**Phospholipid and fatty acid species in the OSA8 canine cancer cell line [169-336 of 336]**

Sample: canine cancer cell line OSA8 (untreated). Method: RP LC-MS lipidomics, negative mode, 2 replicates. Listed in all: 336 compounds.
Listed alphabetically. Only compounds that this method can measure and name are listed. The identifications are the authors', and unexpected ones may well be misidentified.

- PE 16:1_22:6
- PE 17:0_18:0
- PE 17:0_20:3
- PE 17:0_20:4
- PE 17:1_18:1
- PE 18:0_18:1
- PE 18:0_18:2
- PE 18:0_20:1
- PE 18:0_20:2
- PE 18:0_20:4
- PE 18:0_20:5
- PE 18:0_22:4
- PE 18:0_22:5
- PE 18:0_22:6
- PE 18:0_24:4
- PE 18:0_24:5 (tentative)
- PE 18:0_24:6 (tentative)
- PE 18:1/18:1
- PE 18:1_18:2
- PE 18:1_19:0
- PE 18:1_20:1
- PE 18:1_20:2
- PE 18:1_20:4
- PE 18:1_20:5
- PE 18:1_22:0
- PE 18:1_22:1
- PE 18:1_22:6
- PE 18:1_24:0
- PE 18:1_24:1
- PE 18:2_24:0
- PE 18:2_24:1
- PE 19:0_20:2
- PE 20:0_20:4
- PE 20:2_22:2
- PE 20:3_24:0
- PE 20:4_22:0
- PE 20:4_24:0
- PE 20:4_24:1
- PE 22:6_24:0
- PE O-16:0/16:0
- PE O-16:0/18:1
- PE O-16:0/20:2
- PE O-16:1/16:0
- PE O-16:1/16:1
- PE O-16:1/18:1
- PE O-18:0/16:0
- PE O-18:0/20:2
- PE O-18:0/22:2
- PE O-18:1/16:0
- PE O-18:1/18:1
- PE O-18:1/20:0
- PE O-18:1/20:1
- PE O-18:1/20:2
- PE O-18:1/22:0
- PE O-18:1/22:1
- PE O-18:1/22:2
- PE O-18:1/22:4
- PE O-20:1/16:0
- PE O-20:1/22:4
- PE O-22:1/20:4
- PE P-16:0/17:1
- PE P-16:0/18:3
- PE P-16:0/20:4
- PE P-16:0/20:5
- PE P-16:0/22:4
- PE P-16:1/20:4
- PE P-18:0/17:0
- PE P-18:0/17:1
- PE P-18:0/19:1
- PE P-18:0/20:4
- PE P-18:0/20:5
- PE P-18:0/22:5
- PE P-18:1/16:1
- PE P-18:1/18:1
- PE P-18:1/18:2
- PE P-18:1/20:2
- PE P-18:1/20:4
- PE P-18:1/20:5
- PE P-18:1/22:2
- PE P-18:1/22:4
- PE P-18:1/22:5
- PE P-18:1/22:6
- PE P-20:0/20:4
- PE P-20:0/22:6
- PE P-20:1/22:1
- PE P-20:1/22:2
- PE P-20:1/22:5
- PE P-22:1/20:4
- PG 14:0_18:1
- PG 15:0_18:1
- PG 16:0/16:0
- PG 16:0_18:1
- PG 16:0_20:4
- PG 16:0_22:6
- PG 16:1_22:6
- PG 17:0_18:1
- PG 18:1/18:1
- PG 18:1_18:2
- PG 18:1_22:5
- PG 18:2_22:6
- PG 20:3_22:6
- PG 20:4_22:6
- PG 22:6_22:6
- PI 14:1_16:0
- PI 14:1_18:0
- PI 16:0_18:1
- PI 16:0_20:3
- PI 16:0_20:4
- PI 16:0_22:6
- PI 16:0_24:4
- PI 16:1_16:1
- PI 16:1_18:1
- PI 16:1_20:4
- PI 17:0_18:0
- PI 17:0_20:4
- PI 17:1_20:4
- PI 18:0_18:1
- PI 18:0_18:2
- PI 18:0_20:4
- PI 18:0_22:3
- PI 18:0_22:4
- PI 18:0_22:6
- PI 18:1_18:1
- PI 18:1_20:2
- PI 18:1_20:3
- PI 18:1_20:4
- PI 18:1_20:5
- PI 18:1_22:5
- PI 18:1_22:6
- PI O-18:1_20:4
- PS 16:0_16:1
- PS 16:0_20:3
- PS 16:0_20:4
- PS 16:1_17:0
- PS 16:1_18:1
- PS 16:1_19:1
- PS 17:1_18:0
- PS 18:0_18:1
- PS 18:0_20:1
- PS 18:0_20:2
- PS 18:0_20:3
- PS 18:0_22:4
- PS 18:0_24:6
- PS 18:1_18:1
- PS 18:1_18:2
- PS 18:1_18:4
- PS 18:1_19:1
- PS 18:1_20:4
- PS 18:1_22:0
- PS 18:1_22:1
- PS 18:1_24:0
- PS 18:1_24:1
- PS 18:2_20:3
- PS 19:1_20:4 (tentative)
- PS 20:1_20:2
- PS 20:3_20:3
- PS 20:3_20:4
- PS 20:3_22:5
- PS 20:3_22:6
- PS 20:4_24:1
- PS O-16:1_20:4
- PS O-18:1_16:1
- PS O-18:1_18:1
- PS O-18:1_20:4
- PS P-18:1_16:1
- PS P-18:1_18:1
- PS P-18:1_20:4
- Stearic acid